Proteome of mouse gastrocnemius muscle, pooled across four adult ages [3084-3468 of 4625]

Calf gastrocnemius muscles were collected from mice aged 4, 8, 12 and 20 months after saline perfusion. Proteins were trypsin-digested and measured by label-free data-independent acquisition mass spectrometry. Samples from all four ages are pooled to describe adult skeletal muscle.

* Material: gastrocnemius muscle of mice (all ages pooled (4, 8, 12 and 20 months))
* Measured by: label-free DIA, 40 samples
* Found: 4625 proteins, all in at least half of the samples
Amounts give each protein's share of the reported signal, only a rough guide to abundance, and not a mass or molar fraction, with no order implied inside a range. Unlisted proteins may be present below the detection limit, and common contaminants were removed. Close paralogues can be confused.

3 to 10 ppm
gene name	accession	protein name
0610012G03Rik	A0A0J9YTR2	RIKEN cDNA 0610012G03 gene
Aamp	J3QN89	Angio-associated migratory protein
Abcb6	Q9DC29	ATP-binding cassette sub-family B member 6
Abcd2	Q61285	ATP-binding cassette sub-family D member 2
Abcf3	Q8K268	ATP-binding cassette sub-family F member 3
Abi1	Q8CBW3	Abl interactor 1
Acbd5	Q5XG73	Acyl-CoA-binding domain-containing protein 5
Acsl5	Q8JZR0	Long-chain-fatty-acid--CoA ligase 5
Actr3b	Q641P0	Actin-related protein 3B
Adam10	O35598	Disintegrin and metalloproteinase domain-containing protein 10
Adss2	P46664	Adenylosuccinate synthetase isozyme 2
Aebp1	Q640N1	Adipocyte enhancer-binding protein 1
Agt	P11859	Angiotensinogen
Agxt	O35423	Alanine--glyoxylate aminotransferase
Ak6	Q8VCP8	Adenylate kinase isoenzyme 6
Akap1	O08715	A-kinase anchor protein 1, mitochondrial
Akr1c6	P70694	Estradiol 17 beta-dehydrogenase 5
Aldh16a1	Q571I9	Aldehyde dehydrogenase family 16 member A1
Ankrd23	Q812A3	Ankyrin repeat domain-containing protein 23
Anxa10	Q9QZ10	Annexin A10
Ap1s1	P61967	AP-1 complex subunit sigma-1A
Araf	P04627	Serine/threonine-protein kinase A-Raf
Arfgef3	Q3UGY8	Brefeldin A-inhibited guanine nucleotide-exchange protein 3
Arhgap17	Q3UIA2	Rho GTPase-activating protein 17
Arl6ip1	Q9JKW0	ADP-ribosylation factor-like protein 6-interacting protein 1
Aspscr1	Q8VBT9	Tether containing UBX domain for GLUT4
Atad5	Q4QY64	ATPase family AAA domain-containing protein 5
Atg4a	Q8C9S8	Cysteine protease ATG4A
Atg7	Q9D906	Ubiquitin-like modifier-activating enzyme ATG7
Atg9a	Q68FE2	Autophagy-related protein 9A
Atp6v1c1	Q9Z1G3	V-type proton ATPase subunit C 1
Atp6v1h	Q8BVE3	V-type proton ATPase subunit H
Bag1	Q60739	BAG family molecular chaperone regulator 1
Bag5	Q8CI32	BAG family molecular chaperone regulator 5
Bcar1	Q61140	Breast cancer anti-estrogen resistance protein 1
Bccip	Q9CWI3	BRCA2 and CDKN1A-interacting protein
Bclaf1	Q8K019	Bcl-2-associated transcription factor 1
Bod1	Q5SQY2	Biorientation of chromosomes in cell division protein 1
Brcc3	P46737	Lys-63-specific deubiquitinase BRCC36
C2cd2l	Q80X80	Phospholipid transfer protein C2CD2L
C5	P06684	Complement C5
C9	P06683	Complement component C9
Cars2	Q8BYM8	Probable cysteine--tRNA ligase, mitochondrial
Casp8	O89110	Caspase-8
Ccar1	Q8CH18	Cell division cycle and apoptosis regulator protein 1
Ccar2	Q8VDP4	Cell cycle and apoptosis regulator protein 2
Ccdc51	Q3URS9	Mitochondrial potassium channel
Ccdc90b	Q8C3X2	Coiled-coil domain-containing protein 90B, mitochondrial
Ccdc91	Q9D8L5	Coiled-coil domain-containing protein 91
Cd44	P15379	CD44 antigen
Cd63	P41731	CD63 antigen
Cdc123	Q8CII2	Translation initiation factor eIF2 assembly protein
Cdc5l	Q6A068	Cell division cycle 5-like protein
Cdk5	P49615	Cyclin-dependent kinase 5
Ceacam1	P31809	Cell adhesion molecule CEACAM1
Cert1	Q9EQG9	Ceramide transfer protein
Chchd1	Q9CQA6	Small ribosomal subunit protein mS37
Chchd5	Q9CQP3	Coiled-coil-helix-coiled-coil-helix domain-containing protein 5
Chid1	Q922Q9	Chitinase domain-containing protein 1
Chil3	O35744	Chitinase-like protein 3
Chkb	O55229	Choline/ethanolamine kinase
Chm	Q9QXG2	Rab proteins geranylgeranyltransferase component A 1
Chpt1	Q8C025	Cholinephosphotransferase 1
Chtop	Q9CY57	Chromatin target of PRMT1 protein
Ciao1	Q99KN2	Probable cytosolic iron-sulfur protein assembly protein CIAO1
Cilp2	D3Z7H8	Cartilage intermediate layer protein 2
Clns1a	Q61189	Methylosome subunit pICln
Cmc2	Q8K199	COX assembly mitochondrial protein 2 homolog
Cmpk2	Q3U5Q7	UMP-CMP kinase 2, mitochondrial
Cnih1	O35372	Protein cornichon homolog 1
Coa5	Q99M07	Cytochrome c oxidase assembly factor 5
Cox6a1	P43024	Cytochrome c oxidase subunit 6A1, mitochondrial
Cpb2	Q9JHH6	Carboxypeptidase B2
Cpsf6	Q6NVF9	Cleavage and polyadenylation specificity factor subunit 6
Cpt1a	P97742	Carnitine O-palmitoyltransferase 1, liver isoform
Creld2	Q9CYA0	Protein disulfide isomerase Creld2
Cyb5d2	Q5SSH8	Neuferricin
Cyp4b1	Q64462	Cytochrome P450 4B1
Cyp4f39	Q8BGU0	Cytochrome P450, family 4, subfamily f, polypeptide 39
Dab2	P98078	Disabled homolog 2
Daglb	Q91WC9	Diacylglycerol lipase-beta
Dap3	Q9ER88	Small ribosomal subunit protein mS29
Dars2	Q8BIP0	Aspartate--tRNA ligase, mitochondrial
Dcaf11	Q91VU6	DDB1- and CUL4-associated factor 11
Dcxr	Q91X52	L-xylulose reductase
Ddx21	Q9JIK5	Nucleolar RNA helicase 2
Ddx39a	Q8VDW0	ATP-dependent RNA helicase DDX39A
Dnaaf5	B9EJR8	Dynein axonemal assembly factor 5
Dnajb6	O54946	DnaJ homolog subfamily B member 6
Dnajc10	Q9DC23	DnaJ homolog subfamily C member 10
Dnajc8	Q6NZB0	DnaJ homolog subfamily C member 8
Dnph1	Q80VJ3	5-hydroxymethyl-dUMP N-hydrolase
Dpagt1	P42867	UDP-N-acetylglucosamine--dolichyl-phosphate N-acetylglucosaminephosphotransferase
Ear2	P97425	Eosinophil cationic protein 2
Eea1	Q8BL66	Early endosome antigen 1
Efemp1	Q8BPB5	EGF-containing fibulin-like extracellular matrix protein 1
Efnb1	P52795	Ephrin-B1
Eftud2	O08810	116 kDa U5 small nuclear ribonucleoprotein component
Ehd3	Q9QXY6	EH domain-containing protein 3
Eif2b1	Q99LC8	Translation initiation factor eIF2B subunit alpha
Eif2s3y	Q9Z0N2	Eukaryotic translation initiation factor 2 subunit 3, Y-linked
Eif4g3	Q80XI3	Eukaryotic translation initiation factor 4 gamma 3
Emc8	O70378	ER membrane protein complex subunit 8
Emc9	Q9DB76	ER membrane protein complex subunit 9
Endod1	Q8C522	Endonuclease domain-containing 1 protein
Eps15l1	Q60902	Epidermal growth factor receptor substrate 15-like 1
Erc1	Q99MI1	ELKS/Rab6-interacting/CAST family member 1
Ergic1	Q9DC16	Endoplasmic reticulum-Golgi intermediate compartment protein 1
Erlin1	Q91X78	Erlin-1
Esam	Q925F2	Endothelial cell-selective adhesion molecule
Exoc5	Q3TPX4	Exocyst complex component 5
Exoc7	O35250	Exocyst complex component 7
Ezr	P26040	Ezrin
F12	Q80YC5	Coagulation factor XII
Fadd	Q61160	FAS-associated death domain protein
Faf2	Q3TDN2	FAS-associated factor 2
Fars2	Q99M01	Phenylalanine--tRNA ligase, mitochondrial
Fbln1	Q08879	Fibulin-1
Fbln2	P37889	Fibulin-2
Fbp1	Q9QXD6	Fructose-1,6-bisphosphatase 1
Fmo3	P97501	Flavin-containing monooxygenase 3
Fn3krp	Q8K274	Ketosamine-3-kinase
Fundc1	Q9DB70	FUN14 domain-containing protein 1
Galk1	Q9R0N0	Galactokinase
Galk2	Q68FH4	N-acetylgalactosamine kinase
Ganc	Q8BVW0	Neutral alpha-glucosidase C
Ggt5	Q9Z2A9	Glutathione hydrolase 5 proenzyme
Gid8	Q9D7M1	Glucose-induced degradation protein 8 homolog
Gipc1	Q9Z0G0	PDZ domain-containing protein GIPC1
Gm43951	A0A0N4SUT6	Predicted gene, 43951
Gmds	Q8K0C9	GDP-mannose 4,6 dehydratase
Gmppa	Q922H4	Mannose-1-phosphate guanylyltransferase regulatory subunit alpha
Gnai1	B2RSH2	Guanine nucleotide-binding protein G(i) subunit alpha-1
Golga4	Q91VW5	Golgin subfamily A member 4
Gpx7	Q99LJ6	Glutathione peroxidase 7
Grb14	Q9JLM9	Growth factor receptor-bound protein 14
Gstm3	P19639	Glutathione S-transferase Mu 3
Gstm6	O35660	Glutathione S-transferase Mu 6
Gvin1	Q80SU7	Interferon-induced very large GTPase 1
Hacd3	Q8K2C9	Very-long-chain (3R)-3-hydroxyacyl-CoA dehydratase 3
Hcfc1	Q61191	Host cell factor 1
Hdac2	P70288	Histone deacetylase 2
Hdgfl3	Q9JMG7	Hepatoma-derived growth factor-related protein 3
Hip1	Q8VD75	Huntingtin-interacting protein 1
Hmbs	P22907	Porphobilinogen deaminase
Hmgn5	Q9JL35	High mobility group nucleosome-binding domain-containing protein 5
Hnrnpll	Q921F4	Heterogeneous nuclear ribonucleoprotein L-like
Hsd17b11	Q9EQ06	Estradiol 17-beta-dehydrogenase 11
Hsdl1	Q8BTX9	Inactive hydroxysteroid dehydrogenase-like protein 1
Htatip2	Q9Z2G9	Protein HTATIP2
Iah1	Q9DB29	Isoamyl acetate-hydrolyzing esterase 1 homolog
Icam2	P35330	Intercellular adhesion molecule 2
Ifi35	Q9D8C4	Interferon-induced 35 kDa protein homolog
Ifitm2	Q99J93	Interferon-induced transmembrane protein 2
Igf2r	Q07113	Cation-independent mannose-6-phosphate receptor
Ighv5-17	A0A075B5R1	Immunoglobulin heavy variable 5-17
Ighv6-6	A0A075B5T3	Immunoglobulin heavy variable 6-6
Ighv7-3	A0A075B5R2	Immunoglobulin heavy variable 7-3
Ighv9-3	A0A0B4J1J5	Immunoglobulin heavy variable V9-3
Igkv1-135	A0A0B4J1H7	Immunoglobulin kappa variable 1-135
Igkv12-44	A0A140T8M2	Immunoglobulin kappa variable 12-44
Igkv5-48	P01642	Immunoglobulin kappa variable 5-48
Il1rap	Q61730	Interleukin-1 receptor accessory protein
Inpp1	P49442	Inositol polyphosphate 1-phosphatase
Inpp5a	Q7TNC9	Inositol polyphosphate-5-phosphatase A
Insr	P15208	Insulin receptor
Ipo13	Q8K0C1	Importin-13
Isca1	Q9D924	Iron-sulfur cluster assembly 1 homolog, mitochondrial
Itgav	P43406	Integrin alpha-V
Jup	Q02257	Junction plakoglobin
Kcmf1	Q80UY2	E3 ubiquitin-protein ligase KCMF1
Kcnc1	P15388	Voltage-gated potassium channel KCNC1
Kif1c	O35071	Kinesin-like protein KIF1C
Kif2a	P28740	Kinesin-like protein KIF2A
Klc1	O88447	Kinesin light chain 1
Kpna6	O35345	Importin subunit alpha-7
Kti12	Q9D1R2	Protein KTI12 homolog
Lgals9	O08573	Galectin-9
Lima1	Q9ERG0	LIM domain and actin-binding protein 1
Limd1	Q9QXD8	LIM domain-containing protein 1
Lipt2	Q9D009	Octanoyl-[acyl-carrier-protein]:protein N-octanoyltransferase LIPT2, mitochondrial
Lman2l	P59481	VIP36-like protein
Lrrc2	Q8VDB8	Leucine-rich repeat-containing protein 2
Lrrc57	Q9D1G5	Leucine-rich repeat-containing protein 57
Lrrk2	Q5S006	Leucine-rich repeat serine/threonine-protein kinase 2
Lxn	P70202	Latexin
Lyrm7	Q9DA03	Complex III assembly factor LYRM7
Mag	P20917	Myelin-associated glycoprotein
Mapk8	Q91Y86	Mitogen-activated protein kinase 8
Mars2	Q499X9	Methionine--tRNA ligase, mitochondrial
Mbd2	Q9Z2E1	Methyl-CpG-binding domain protein 2
Mdn1	A2ANY6	Midasin
Me2	Q99KE1	NAD-dependent malic enzyme, mitochondrial
Micu1	Q8VCX5	Calcium uptake protein 1, mitochondrial
Mief2	Q5NCS9	Mitochondrial dynamics protein MID49
Mkrn2	Q9ERV1	E3 ubiquitin-protein ligase makorin-2
Mocs2	Q9Z224	Molybdopterin synthase sulfur carrier subunit
Mrpl27	Q99N92	Large ribosomal subunit protein bL27m
Mrpl3	Q99N95	Large ribosomal subunit protein uL3m
Mrpl32	Q9DCI9	Large ribosomal subunit protein bL32m
Mrpl53	Q9D1H8	Large ribosomal subunit protein mL53
Mrps18a	Q99N85	Large ribosomal subunit protein mL66
Mrps18b	Q99N84	Small ribosomal subunit protein mS40
Mrps21	P58059	Small ribosomal subunit protein bS21m
Mrps25	Q9D125	Small ribosomal subunit protein mS25
Mrps30	Q9D0G0	Large ribosomal subunit protein mL65
Mrps31	Q61733	Small ribosomal subunit protein mS31
Mtif2	Q91YJ5	Translation initiation factor IF-2, mitochondrial
Mttp	O08601	Microsomal triglyceride transfer protein large subunit
Mul1	Q8VCM5	Mitochondrial ubiquitin ligase activator of NFKB 1
Mup20	Q5FW60	Major urinary protein 20
Mup3	P04939	Major urinary protein 3
Myo18b	E9PV66	Myosin XVIIIb
Myo1f	P70248	Unconventional myosin-If
Naa20	P61600	N-alpha-acetyltransferase 20
Naalad2	Q9CZR2	N-acetylated-alpha-linked acidic dipeptidase 2
Nagk	Q9QZ08	N-acetyl-D-glucosamine kinase
Ncbp1	Q3UYV9	Nuclear cap-binding protein subunit 1
Ncstn	P57716	Nicastrin
Nde1	Q9CZA6	Nuclear distribution protein nudE homolog 1
Ndrg3	Q9QYF9	Protein NDRG3
Ndufv3	Q3U422	Complex I-9kD
Nherf1	P70441	Na(+)/H(+) exchange regulatory cofactor NHE-RF1
Nop10	Q9CQS2	H/ACA ribonucleoprotein complex subunit 3
Ntpcr	Q9CQA9	Cancer-related nucleoside-triphosphatase homolog
Nudt13	Q8JZU0	NAD(P)H pyrophosphatase NUDT13, mitochondrial
Nup153	E9Q3G8	Nuclear pore complex protein Nup153
Nup43	P59235	Nucleoporin Nup43
Nup93	Q8BJ71	Nuclear pore complex protein Nup93
Ogfr	Q99PG2	Opioid growth factor receptor
P4ha1	Q60715	Prolyl 4-hydroxylase subunit alpha-1
Palmd	Q9JHU2	Palmdelphin
Papss2	O88428	Bifunctional 3'-phosphoadenosine 5'-phosphosulfate synthase 2
Parl	Q5XJY4	Presenilin-associated rhomboid-like protein, mitochondrial
Parp1	P11103	Poly [ADP-ribose] polymerase 1
Pck2	Q8BH04	Phosphoenolpyruvate carboxykinase [GTP], mitochondrial
Pcmtd1	P59913	Protein-L-isoaspartate O-methyltransferase domain-containing protein 1
Pcolce	Q61398	Procollagen C-endopeptidase enhancer 1
Pds5b	Q4VA53	Sister chromatid cohesion protein PDS5 homolog B
Pfkp	Q9WUA3	ATP-dependent 6-phosphofructokinase, platelet type
Phospho2	Q9D9M5	Pyridoxal phosphate phosphatase PHOSPHO2
Pigt	Q8BXQ2	GPI-anchor transamidase component PIGT
Pip5k1c	O70161	Phosphatidylinositol 4-phosphate 5-kinase type-1 gamma
Pithd1	Q8BWR2	PITH domain-containing protein 1
Plcl2	Q8K394	Inactive phospholipase C-like protein 2
Plekhf1	Q3TB82	Pleckstrin homology domain-containing family F member 1
Plvap	Q91VC4	Plasmalemma vesicle-associated protein
Podxl	Q9R0M4	Podocalyxin
Polr2h	Q923G2	DNA-directed RNA polymerases I, II, and III subunit RPABC3
Ppbp	Q9EQI5	Chemokine subfamily B Cys-X-Cys
Ppm1g	Q61074	Protein phosphatase 1G
Ppox	P51175	Protoporphyrinogen oxidase
Psme4	Q5SSW2	Proteasome activator complex subunit 4
Ptdss2	Q9Z1X2	Phosphatidylserine synthase 2
Ptgis	O35074	Prostacyclin synthase
Ptma	P26350	Prothymosin alpha
Ptpmt1	Q66GT5	Phosphatidylglycerophosphatase and protein-tyrosine phosphatase 1
Puf60	Q3UEB3	Poly(U)-binding-splicing factor PUF60
Pwp1	Q99LL5	Periodic tryptophan protein 1 homolog
Pxmp2	P42925	Peroxisomal membrane protein 2
Pycr1	Q922W5	Pyrroline-5-carboxylate reductase 1, mitochondrial
Rab3d	P35276	Ras-related protein Rab-3D
Rab3gap1	Q80UJ7	Rab3 GTPase-activating protein catalytic subunit
Rab3gap2	Q8BMG7	Rab3 GTPase-activating protein non-catalytic subunit
Rab4a	P56371	Ras-related protein Rab-4A
Rab8b	P61028	Ras-related protein Rab-8B
Rad21	Q61550	Double-strand-break repair protein rad21 homolog
Ranbp2	Q9ERU9	E3 SUMO-protein ligase RanBP2
Ranbp3	Q9CT10	Ran-binding protein 3
Rap2b	P61226	Ras-related protein Rap-2b
Rars2	Q3U186	Probable arginine--tRNA ligase, mitochondrial
Rbbp4	Q60972	Histone-binding protein RBBP4
Rbm39	Q8VH51	RNA-binding protein 39
Rcan1	Q9JHG6	Calcipressin-1
Rdh11	Q9QYF1	Retinol dehydrogenase 11
Retreg3	Q9CQV4	Reticulophagy regulator 3
Rexo2	Q9D8S4	Oligoribonuclease, mitochondrial
Rgs10	Q9CQE5	Regulator of G-protein signaling 10
Rilp	Q5ND29	Rab-interacting lysosomal protein
Rmnd1	Q8CI78	Required for meiotic nuclear division protein 1 homolog
Rnase4	Q9JJH1	Ribonuclease 4
Rnf121	Q8R1Z9	E3 ubiquitin ligase Rnf121
Rnf14	Q9JI90	E3 ubiquitin-protein ligase RNF14
Rpa1	Q8VEE4	Replication protein A 70 kDa DNA-binding subunit
Rptor	Q8K4Q0	Regulatory-associated protein of mTOR
Rxra/Rxrb/Rxrg	P28700	Retinoic acid receptor RXR-alpha
Ryr3	A2AGL3	Ryanodine receptor 3
Sap18	O55128	Histone deacetylase complex subunit SAP18
Sars2	Q9JJL8	Serine--tRNA ligase, mitochondrial
Scg2	Q03517	Secretogranin-2
Sdf2	Q9DCT5	Stromal cell-derived factor 2
Sdhaf2	Q8C6I2	Succinate dehydrogenase assembly factor 2, mitochondrial
Sec23b	Q9D662	Protein transport protein Sec23B
Selenom	Q8VHC3	Selenoprotein M
Semg1	Q8BS30	Semenogelin 1
Septin4	P28661	Septin-4
Septin8	Q8CHH9	Septin-8
Serinc1	Q9QZI8	Serine incorporator 1
Serpinb9	O08797	Leukocyte elastase inhibitor
Serpine2	Q07235	Glia-derived nexin
Sf3a3	Q9D554	Splicing factor 3A subunit 3
Sf3b1	Q99NB9	Splicing factor 3B subunit 1
Sf3b5	Q923D4	Splicing factor 3B subunit 5
Sf3b6	P59708	Splicing factor 3B subunit 6
Sh2b1	Q91ZM2	SH2B adapter protein 1
Sh3gl1	Q62419	Endophilin-A2
Sh3glb2	Q8R3V5	Endophilin-B2
Shisa4	Q8CA71	Protein shisa-4
Skic3	F8VPK0	Superkiller complex protein 3
Slain2	Q8CI08	SLAIN motif-containing protein 2
Slc1a5	P51912	Neutral amino acid transporter B(0)
Slc25a13	Q9QXX4	Electrogenic aspartate/glutamate antiporter SLC25A13, mitochondrial
Slc27a2	O35488	Long-chain fatty acid transport protein 2
Slc2a1	P17809	Solute carrier family 2, facilitated glucose transporter member 1
Slk	O54988	STE20-like serine/threonine-protein kinase
Smarca5	Q91ZW3	SWI/SNF-related matrix-associated actin-dependent regulator of chromatin subfamily A member 5
Snapin	Q9Z266	SNARE-associated protein Snapin
Snrpd1	P62315	Small nuclear ribonucleoprotein Sm D1
Sntb2	Q61235	Beta-2-syntrophin
Snx9	Q91VH2	Sorting nexin-9
Sp100	O35892	Nuclear autoantigen Sp-100
Sparc	P07214	SPARC
Spg7	Q3ULF4	Mitochondrial inner membrane m-AAA protease component paraplegin
Spta1	P08032	Spectrin alpha chain, erythrocytic 1
Srm	Q64674	Spermidine synthase
Srsf5	O35326	Serine/arginine-rich splicing factor 5
Stam	P70297	Signal transducing adapter molecule 1
Stxbp1	O08599	Syntaxin-binding protein 1
Stxbp6	Q8R3T5	Syntaxin-binding protein 6
Sumo1	P63166	Small ubiquitin-related modifier 1
Svip	Q3UZP4	Small VCP/p97-interacting protein
Tbc1d15	Q9CXF4	TBC1 domain family member 15
Tbc1d24	Q3UUG6	TBC1 domain family member 24
Tbcd	Q8BYA0	Tubulin-specific chaperone D
Tbce	Q8CIV8	Tubulin-specific chaperone E
Tbl2	Q9R099	Transducin beta-like protein 2
Tbx15	O70306	T-box transcription factor TBX15
Tceal5	Q8CCT4	Transcription elongation factor A protein-like 5
Thnsl1	Q8BH55	Threonine synthase-like 1
Thumpd1	Q99J36	THUMP domain-containing protein 1
Timm10b	Q9WV96	Mitochondrial import inner membrane translocase subunit Tim10 B
Timm29	Q8BGX2	Mitochondrial import inner membrane translocase subunit Tim29
Tjp2	Q9Z0U1	Tight junction protein 2
Tmbim6	Q9D2C7	Bax inhibitor 1
Tmem126b	Q9D1R1	Complex I assembly factor TMEM126B, mitochondrial
Tmem147	Q9CQG6	BOS complex subunit TMEM147
Tmem214	Q8BM55	Transmembrane protein 214
Tmem230	Q8CIB6	Transmembrane protein 230
Tmem41a	Q9D8U2	Transmembrane protein 41A
Tmlhe	Q91ZE0	Trimethyllysine dioxygenase, mitochondrial
Tnks1bp1	P58871	182 kDa tankyrase-1-binding protein
Tnpo3	Q6P2B1	Transportin-3
Tp53rkb	Q99PW4	EKC/KEOPS complex subunit Tp53rkb
Tprg1l	Q9DBS2	Tumor protein p63-regulated gene 1-like protein
Trabd	Q99JY4	TraB domain-containing protein
Trappc4	Q9ES56	Trafficking protein particle complex subunit 4
Trappc6b	Q9D289	Trafficking protein particle complex subunit 6B
Trex1	Q91XB0	Three-prime repair exonuclease 1
Tsnax	Q9QZE7	Translin-associated protein X
Ttc1	Q91Z38	Tetratricopeptide repeat protein 1
Txlna	Q6PAM1	Alpha-taxilin
Txndc9	Q9CQ79	Thioredoxin domain-containing protein 9
U2af1	Q9D883	Splicing factor U2AF 35 kDa subunit
Uaca	Q8CGB3	Uveal autoantigen with coiled-coil domains and ankyrin repeats
Uba6	Q8C7R4	Ubiquitin-like modifier-activating enzyme 6
Ube2d2b	Q6ZWY6	Ubiquitin-conjugating enzyme E2 D2B
Ube2o	Q6ZPJ3	(E3-independent) E2 ubiquitin-conjugating enzyme UBE2O
Ube2z	Q3UE37	Ubiquitin-conjugating enzyme E2 Z
Ufl1	Q8CCJ3	E3 UFM1-protein ligase 1
Uqcc3	Q8K2T4	Ubiquinol-cytochrome-c reductase complex assembly factor 3
Vamp7	P70280	Vesicle-associated membrane protein 7
Vps13a	Q5H8C4	Intermembrane lipid transfer protein VPS13A
Vps45	P97390	Vacuolar protein sorting-associated protein 45
Vti1b	O88384	Vesicle transport through interaction with t-SNAREs homolog 1B
Wasf2	Q8BH43	Actin-binding protein WASF2
Wdr26	Q8C6G8	WD repeat-containing protein 26
Wdr37	Q8CBE3	WD repeat-containing protein 37
Wdr44	Q6NVE8	WD repeat-containing protein 44
Wdsub1	Q9D0I6	WD repeat, SAM and U-box domain-containing protein 1
Wiz	O88286	Protein Wiz
Yif1a	Q91XB7	Protein YIF1A
Yipf5	Q9EQQ2	Protein YIPF5
Yme1l1	O88967	ATP-dependent zinc metalloprotease YME1L1
Zbtb20	Q8K0L9	Zinc finger and BTB domain-containing protein 20
Zer1	Q80ZJ6	Protein zer-1 homolog